Title: NXN – Nucleoredoxin in Homo sapiens (entries 1 to 286 of 573)

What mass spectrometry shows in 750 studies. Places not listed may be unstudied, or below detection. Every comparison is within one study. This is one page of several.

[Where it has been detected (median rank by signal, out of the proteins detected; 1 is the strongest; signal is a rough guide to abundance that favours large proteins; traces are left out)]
- iPSC-derived neural stem cells (Homo sapiens with Dengue virus)  #250 of 1500 (1 study)
- iPSC-derived neural stem cells  #270 of 1500 (1 study)
- iPSC-derived neural stem cells (Homo sapiens with Zika virus)  #310 of 1500 (1 study)
- neural stem cells  #860 of 8400 (2 studies, 820 to 900)
- lentoid bodies  #940 of 8700 (1 study)
- KURAMOCHI cells  #720 of 5100 (1 study)
- jejunal enteroids  #860 of 6700 (1 study)
- retinal pigment epithelium  #920 of 7100 (1 study)
- podocytes  #580 of 2700 (2 studies, 530 to 620)
- SaOS-2 cells  #870 of 5400 (2 studies)
- neuroepithelial stem cells  #690 of 3200 (1 study)
- DU145 cells  #980 of 6200 (2 studies, 910 to 1000)
- SNU-423 cells  #1000 of 6600 (1 study)
- pancreatic stellate cells  #840 of 4200 (1 study)
- HUVEC-CS cells  #1000 of 5900 (1 study)
- bone marrow mesenchymal stem cells  #820 of 4000 (3 studies, 680 to 3400)
- SCaBER cells  #970 of 5400 (1 study)
- bronchial epithelial cells (Homo sapiens with Severe acute respiratory syndrome coronavirus 2)  #970 of 5400 (1 study)
- colon cancer cells  #1000 of 6100 (1 study)
- dental pulp stem cells  #930 of 4400 (1 study)
- HBEC3-KT cells  #970 of 4600 (1 study)
- limbal epithelial stem cells  #920 of 4100 (1 study)
- Panc-1 cells  #1100 of 6200 (6 studies, 630 to 1900)
- bronchial epithelial cells (Homo sapiens with Severe acute respiratory syndrome-related coronavirus)  #1100 of 5400 (1 study)
- cancer-associated fibroblasts  #1200 of 6700 (2 studies, 860 to 1500)
- LUHMES cells  #990 of 4700 (2 studies, 970 to 1000)
- RCC4 cells  #1200 of 6300 (1 study)
- iPSC-derived cardiac cells  #1200 of 6800 (1 study)
- NCI-H660 cells  #1400 of 9500 (1 study)
- endothelial colony forming cells  #1400 of 8300 (1 study)
- organotypic epidermis  #1200 of 6700 (1 study)
- bone marrow mesenchymal stromal cells  #1200 of 5800 (1 study)
- bronchial epithelial cells  #1000 of 4600 (2 studies, 990 to 1100)
- iPSC-derived astrocytes (Homo sapiens with JC polyomavirus)  #1300 of 7600 (1 study)
- Hep3B2.1-7 cells  #1300 of 6600 (1 study)
- HAP1 cells  #1300 of 7000 (12 studies, middle half 1200 to 1500)
- iPSC-derived neurons  #1300 of 6900 (5 studies, 980 to 2500)
- PNT1A cells  #1200 of 5300 (1 study)
- iPSC-derived endothelial cells  #1300 of 6700 (1 study)
- ventricular zone  #840 of 2600 (1 study)
- Hs 578T cells  #1200 of 5500 (1 study)
- trophectoderm-like cells  #1600 of 8600 (1 study)
- OVCAR-8 cells  #1300 of 6000 (1 study)
- foreskin fibroblasts  #1200 of 4900 (2 studies, 940 to 1400)
- dermal microvascular endothelial cells  #1400 of 6700 (2 studies, 1100 to 1700)
- SCC61 cells  #980 of 3300 (1 study)
- neural progenitor cells  #1400 of 6500 (4 studies, 1100 to 1500)
- hCMEC/D3 cells  #1300 of 5500 (2 studies, 1100 to 1500)
- soleus muscle  #1200 of 4700 (2 studies, 1100 to 1400)
- A2780 cells  #1500 of 7300 (3 studies, 980 to 1800)
- iPSC-derived neuronal cells  #1600 of 7600 (1 study)
- lens  #540 of 880 (2 studies, 470 to 600)
- trophoblast stem cells  #1300 of 5200 (2 studies, 1200 to 1400)
- telencephalic organoids  #1400 of 5900 (1 study)
- HMEC-1 cells  #1100 of 3300 (1 study)
- induced neurons  #1400 of 5900 (5 studies, 530 to 2000)
- MRC-5 cells  #1400 of 5900 (1 study)
- cortical organoids  #1300 of 4900 (4 studies, 840 to 2400)
- UT-7 cells  #1400 of 5900 (1 study)
- skin organoid epidermis  #1600 of 7100 (1 study)
- SQ20B cells  #1100 of 3200 (1 study)
- NB1 cells  #1700 of 8300 (2 studies, 1300 to 2100)
- embryoid bodies  #1600 of 7200 (1 study)
- cultured breast cell line  #1600 of 6900 (1 study)
- pancreatic duct-like organoids  #1400 of 5200 (2 studies)
- induced pluripotent stem cells  #1700 of 7300 (18 studies, middle half 1300 to 2000)
- medulloblastoma tumor  #1800 of 8300 (1 study)
- liver endothelial cells  #1800 of 8400 (1 study)
- HCT116 cells  #1500 of 5700 (28 studies, middle half 1200 to 2000)
- HUVEC  #1600 of 6300 (6 studies, 1300 to 2400)
- Flp-In 293 cells  #1700 of 7700 (1 study)
- HFFF-TERT fibroblasts (Homo sapiens with human cytomegalovirus)  #1500 of 5800 (1 study)
- aortic smooth muscle cells  #1400 of 5300 (1 study)
- fibroblasts (Homo sapiens with Murine respirovirus)  #1700 of 7300 (1 study)
- kidney endothelial cells  #1800 of 8500 (1 study)
- iPS cells  #1200 of 3800 (4 studies, 890 to 2000)
- gingival fibroblasts (Homo sapiens with Human alphaherpesvirus 1)  #1400 of 5200 (1 study)
- blood outgrowth endothelial cells  #1800 of 8300 (1 study)
- teratoma  #1200 of 3400 (1 study)
- BEAS-2B cells  #1300 of 4400 (2 studies, 660 to 2000)
- trophectoderm stem cells  #1100 of 3000 (1 study)
- iPSC-derived cortical neurons  #1500 of 5500 (2 studies, 1200 to 1800)
- cholangiocytes  #1800 of 7500 (1 study)
- iPSC-derived midbrain progenitor cells  #1700 of 6700 (1 study)
- 1BR3-hTERT cells  #1800 of 7400 (1 study)
- BJ fibroblasts  #1000 of 2500 (1 study)
- iPSC-derived cardiomyocytes  #1600 of 6000 (7 studies, 780 to 2100)
- astrocytes  #1300 of 4000 (3 studies, 1200 to 2600)
- differentiated neurons  #1200 of 3200 (1 study)
- Huh7 xenograft tumor (Homo sapiens with Mus musculus)  #1400 of 4400 (1 study)
- OVSAHO cells  #1500 of 5000 (1 study)
- HFF-1 cells  #1400 of 4700 (4 studies, 1100 to 1500)
- H4 cells  #1500 of 5100 (1 study)
- neural stem cell spheroids  #1100 of 2600 (1 study)
- WI-38 cells  #1100 of 2500 (1 study)
- N/TERT keratinocytes  #1400 of 4700 (1 study)
- SeAx cells  #1200 of 3500 (1 study)
- ACHN cells  #1200 of 3400 (1 study)
- MRC-5 cells (Homo sapiens with Simian adenovirus Y25 with Severe acute respiratory syndrome coronavirus 2)  #1600 of 5900 (1 study)
- A431/CCKBR cells  #1300 of 3500 (1 study)
- SNU-387 cells  #1700 of 6300 (2 studies, 1400 to 2000)
- LS1034 cells  #1900 of 7900 (1 study)
- iPSC-derived midbrain dopaminergic neurons  #1800 of 6800 (2 studies, 1300 to 2200)
- cardiac endothelial cells  #2000 of 8400 (1 study)
- cardiac organoids  #1600 of 5200 (2 studies, 1200 to 2000)
- AC16 cells  #1700 of 6500 (2 studies, 1500 to 2000)
- skin fibroblasts  #1400 of 4300 (8 studies, middle half 1200 to 2300)
- lung endothelial cells  #2000 of 8500 (1 study)
- NIH:OVCAR-3 cells  #1500 of 4900 (1 study)
- pluripotent stem cell-derived neurons  #1400 of 4100 (1 study)
- iPSC-derived cardiomyocyte differentiation culture  #1400 of 4400 (1 study)
- dermal lymphatic endothelial cells  #1500 of 4600 (1 study)
- epithelial cells  #1200 of 2900 (1 study)
- cerebral organoids  #1600 of 5400 (9 studies, middle half 1300 to 1800)
- medulloblastoma  #2000 of 7700 (2 studies, 1700 to 2200)
- choroid plexus organoids  #1800 of 6300 (1 study)
- bladder cancer cell lines  #1600 of 4900 (1 study)
- NCI-H1975 cells  #1700 of 5500 (2 studies, 1200 to 2100)
- HT-29 cells  #1900 of 7500 (5 studies, 1700 to 3700)
- enteroids  #1800 of 6300 (1 study)
- HaCaT cells  #1400 of 3900 (7 studies, 890 to 3100)
- SW480 cells  #1900 of 6700 (8 studies, middle half 1500 to 2100)
- double-positive cells  #1700 of 5800 (1 study)
- brain microvascular endothelial cells  #1600 of 4900 (5 studies, 1400 to 2500)
- pluripotent stem cells  #1700 of 5600 (1 study)
- low-grade serous ovarian cancer cells  #1300 of 3400 (1 study)
- CHLA-266 cells  #1200 of 2700 (1 study)
- iPSC-derived myoblasts  #1700 of 5700 (1 study)
- stem cell-derived islets  #1600 of 4700 (1 study)
- colorectal cancer organoids  #1900 of 6400 (1 study)
- colon submucosa/wall  #1300 of 3000 (1 study)
- skeletal muscle fibers  #1100 of 2100 (2 studies, 870 to 1200)
- HEK293 Flp-In cells  #2100 of 8400 (1 study)
- olfactory neuroepithelial cells  #1300 of 2900 (1 study)
- intestinal epithelial cell monolayers  #1700 of 5500 (1 study)
- tear fluid  #1300 of 3100 (4 studies, 1300 to 1600)
- dermal fibroblasts  #1700 of 5300 (8 studies, middle half 1500 to 2300)
- IGROV1 cells  #1700 of 5200 (1 study)
- SW620 cells  #2000 of 6700 (4 studies, 1400 to 3000)
- AGS cells  #1700 of 5300 (3 studies, 1600 to 2000)
- HEK293A cells  #1600 of 4400 (1 study)
- HFFF-TERT fibroblasts  #2000 of 6900 (2 studies, 1900 to 2100)
- SCC13 cells  #1600 of 4400 (1 study)
- epidermal keratinocytes  #880 of 1300 (1 study)
- brain endothelial cells  #2200 of 8500 (1 study)
- iPSC-derived retinal pigment epithelium  #2100 of 7600 (1 study)
- germinal vesicle oocytes  #1900 of 6000 (1 study)
- H292 cells  #1000 of 1700 (1 study)
- urothelial cells  #2100 of 7500 (1 study)
- NCI-H1650 cells  #1400 of 3300 (1 study)
- 786-O cells  #980 of 1600 (1 study)
- ChiPS4 cells  #1500 of 3900 (1 study)
- COR-L24 cells  #2300 of 8500 (1 study)
- iPSC-derived astrocytes  #2100 of 6900 (2 studies, 1700 to 2400)
- skeletal muscle  #1400 of 3000 (9 studies, middle half 940 to 1400)
- HMC3 cells  #2200 of 8100 (2 studies, 520 to 3900)
- cardiac microtissue  #1400 of 3300 (1 study)
- DAOY cells  #1900 of 5900 (2 studies, 1600 to 2200)
- brain organoids (Homo sapiens with Oropouche virus)  #1800 of 5200 (1 study)
- Caki-2 cells  #1400 of 3300 (1 study)
- mesenchymal stem cells  #1900 of 5400 (2 studies, 1800 to 1900)
- 2-cell embryo  #2000 of 6100 (1 study)
- keratinocytes  #1600 of 4100 (6 studies, 1000 to 2300)
- iPSC-derived podocytes  #1500 of 3400 (1 study)
- urothelial cells (Homo sapiens with BK polyomavirus)  #2200 of 7500 (1 study)
- iPSC-derived neural cells  #2300 of 8300 (1 study)
- umbilical vein endothelial cells  #2000 of 5900 (3 studies, 1600 to 2400)
- HFFF-TERT fibroblasts (Homo sapiens with Vaccinia virus)  #2100 of 6900 (2 studies, 2100 to 2200)
- QBI-293 cells  #2200 of 7000 (1 study)
- anterior lens capsule  #1900 of 5500 (1 study)
- hESC-derived organoids  #2200 of 7200 (1 study)
- placenta barrier model  #2200 of 7000 (1 study)
- head and neck squamous cell carcinoma tumor  #2500 of 9200 (1 study)
- JSQ-3 cells  #1500 of 3300 (1 study)
- frontal lobe  #1400 of 3000 (1 study)
- neurons  #2000 of 5800 (1 study)
- T24 cells  #1800 of 4400 (4 studies, 460 to 2100)
- appendix  #1200 of 2000 (1 study)
- temporal artery  #1700 of 4200 (1 study)
- PSN1 cells  #2500 of 8900 (1 study)
- HepAD38 cells  #1800 of 4400 (1 study)
- ovarian clear cell carcinoma cells  #2100 of 6100 (1 study)
- kidney tubular epithelial cells  #2600 of 9200 (1 study)
- Caki-1 cells  #1400 of 2800 (2 studies, 1300 to 1600)
- WaGa cells (Homo sapiens with Merkel cell polyomavirus)  #1800 of 4200 (1 study)
- glioblastoma cells  #2300 of 7200 (3 studies, 1300 to 2800)
- HGEK-16 gingival keratinocytes (Homo sapiens with Aggregatibacter aphrophilus with Aggregatibacter actinomycetemcomitans)  #1600 of 3300 (1 study)
- esophagus  #2100 of 5800 (3 studies, 1000 to 4000)
- BJ-5ta cells  #2200 of 6400 (1 study)
- LGG275 astrocytoma cells  #2000 of 5300 (1 study)
- A-498 cells  #2000 of 5300 (2 studies, 1400 to 2600)
- HGEK-16 gingival keratinocytes (Homo sapiens with Aggregatibacter actinomycetemcomitans)  #1600 of 3300 (1 study)
- pancreas  #2200 of 6400 (3 studies, 930 to 4100)
- B-ALL cells  #1200 of 1800 (1 study)
- ReN-derived astrocytes  #1300 of 2300 (1 study)
- hepatocyte-like cells  #1600 of 3300 (1 study)
- NCH82 cells  #1400 of 2600 (1 study)
- ovarian tumor  #2400 of 7300 (3 studies, 2200 to 3200)
- MDA-MB-231 cells  #1900 of 4700 (31 studies, middle half 1300 to 3000)
- stem cell-derived cardiomyocyte aggregates  #1800 of 4000 (1 study)
- tumor pericytes  #2100 of 5600 (1 study)
- epidermis of skin equivalent  #1700 of 3700 (1 study)
- Tig120 fibroblasts  #1700 of 3500 (1 study)
- BT-549 cells  #2200 of 5900 (4 studies, 1200 to 3100)
- liver sinusoidal endothelial cells  #2300 of 6800 (1 study)
- TIG-3 cells  #2300 of 6700 (1 study)
- NCI-H838 cells  #1600 of 3100 (1 study)
- skin  #2000 of 5000 (4 studies, 1800 to 2800)
- MNT-1 cells  #2200 of 5800 (2 studies, 1400 to 2900)
- A549 cells (Homo sapiens with Influenza B virus)  #2100 of 5300 (1 study)
- HGEK-16 gingival keratinocytes (Homo sapiens with Aggregatibacter aphrophilus)  #1600 of 3300 (1 study)
- SK-HEP-1 cells  #1700 of 3600 (1 study)
- CaOV3 cells  #2000 of 5000 (1 study)
- cytotrophoblast progenitor cells  #1500 of 2900 (1 study)
- giant cell tumor of bone cells  #2400 of 7000 (1 study)
- breast tumor  #2000 of 4900 (3 studies, 1900 to 3300)
- ES-2 cells  #2000 of 4800 (1 study)
- NCI-H292 cells  #1300 of 2000 (1 study)
- cancer cell lines  #2400 of 6900 (2 studies, 1400 to 3400)
- AsPC-1 cells  #2100 of 5300 (2 studies, 1900 to 2300)
- IMR-90 cells  #2500 of 7500 (1 study)
- HEK293 cells  #2300 of 6200 (42 studies, middle half 1900 to 3200)
- stem cell-derived cerebral organoids  #2200 of 5600 (1 study)
- MO3.13 cells  #1600 of 3100 (1 study)
- HFF-1 cells (Homo sapiens with Human betaherpesvirus 5)  #2100 of 5100 (1 study)
- differentiated neural progenitor cells  #2200 of 5900 (1 study)
- triple-negative breast cancer cells  #1400 of 2300 (1 study)
- LN-18 cells  #1400 of 2300 (1 study)
- midbrain organoids  #1900 of 4400 (2 studies, 1300 to 2600)
- endometrium  #1900 of 4000 (1 study)
- RD cells (Homo sapiens with Enterovirus A71)  #1500 of 2600 (1 study)
- LPS141 cells  #2400 of 6600 (1 study)
- UM-UC-3 cells  #1900 of 4100 (2 studies, 1600 to 2200)
- SK-OV-3 cells  #2100 of 4800 (3 studies, 1800 to 3100)
- endothelial cells  #2000 of 4300 (1 study)
- MEL202 R625G-DEG cells  #2700 of 7900 (1 study)
- pancreatic stroma  #2200 of 5300 (1 study)
- cortical plate  #1500 of 2600 (1 study)
- HEK293T cells (Homo sapiens with Severe acute respiratory syndrome coronavirus 2)  #2200 of 5200 (1 study)
- fibroblasts  #2500 of 6800 (5 studies, 1700 to 4200)
- coronary artery endothelial cells  #2100 of 4800 (2 studies, 1600 to 2600)
- articular chondrocytes  #2600 of 7200 (1 study)
- MKL-1 cells (Homo sapiens with Merkel cell polyomavirus)  #1900 of 3900 (1 study)
- OKF6/TERT1 cells  #2000 of 4100 (1 study)
- Flp-In T-REx 293 cells  #2800 of 8300 (1 study)
- OECM-1 cells  #2500 of 6700 (1 study)
- WPMY-1 cells  #1700 of 3100 (1 study)
- 143B cells  #2100 of 4500 (1 study)
- HFF-1 cells (Homo sapiens with Monkeypox virus)  #1700 of 3000 (1 study)
- embryonic stem cells  #2600 of 7200 (5 studies, 1300 to 3100)
- internal thoracic artery endothelial cells  #1700 of 3000 (1 study)
- 293T cells (Homo sapiens with Severe acute respiratory syndrome coronavirus 2)  #2700 of 7600 (1 study)
- placenta  #1600 of 2500 (1 study)
- ECRF24 cells  #1800 of 3300 (1 study)
- PeTa cells  #1900 of 3700 (1 study)
- A549-ACE2 cells (Homo sapiens with Severe acute respiratory syndrome coronavirus 2)  #2400 of 5700 (3 studies, 2300 to 2500)
- mesangial cells  #2600 of 6800 (1 study)
- brainstem organoids  #1700 of 3000 (1 study)
- T-REx-293 cells  #2600 of 7100 (2 studies, 2300 to 3000)
- HGEK-16 gingival keratinocytes  #1800 of 3100 (1 study)
- aortic endothelial cells  #2500 of 6100 (2 studies, 2300 to 2700)
- DLD-1 cells  #2400 of 5600 (6 studies, 2000 to 3600)
- MDA-MB-231-LM2 cells  #2400 of 5600 (1 study)
- NT2-D1 cells  #2200 of 4800 (1 study)
- OE19 cells  #1800 of 3200 (1 study)
- A549-ACE2 cells  #2400 of 5700 (3 studies, 2300 to 2400)
- A431 cells  #2800 of 7900 (3 studies, 2300 to 4300)
- HEK293T cells  #2400 of 5700 (35 studies, middle half 2100 to 3100)
- SU-DIPGXIII cells  #1600 of 2600 (1 study)
- HPDE cells  #1600 of 2500 (1 study)
- HD-MB03 cells  #2100 of 4300 (2 studies, 2000 to 2300)
- 293T cells  #2800 of 7600 (1 study)
- exocrine pancreas parenchyma  #2500 of 5900 (1 study)
- H9 embryonic stem cells  #2200 of 4600 (1 study)
- U251 cells  #2400 of 5400 (3 studies, 2100 to 3700)
- IMR-32 cells  #1900 of 3200 (1 study)
- HFFF-TERT fibroblasts (Homo sapiens with Human betaherpesvirus 5)  #2800 of 7000 (2 studies, 2600 to 2900)
- GSC456 glioblastoma stem cells  #2800 of 7000 (1 study)
- Caco-2 cells  #2400 of 5200 (5 studies, 1300 to 3100)
- A549-ACE2 cells (Homo sapiens with Severe acute respiratory syndrome-related coronavirus)  #2500 of 5700 (1 study)
- hepatic stellate cells  #2700 of 6400 (1 study)
- Ishikawa cells  #2400 of 5400 (2 studies, 1600 to 3200)
- A549-hACE2 cells (Homo sapiens with Severe acute respiratory syndrome coronavirus 2)  #2700 of 6700 (1 study)
- H1975 cells  #1800 of 3000 (1 study)
- hepatic progenitor cells  #1900 of 3400 (1 study)
- myotubes  #2300 of 4800 (1 study)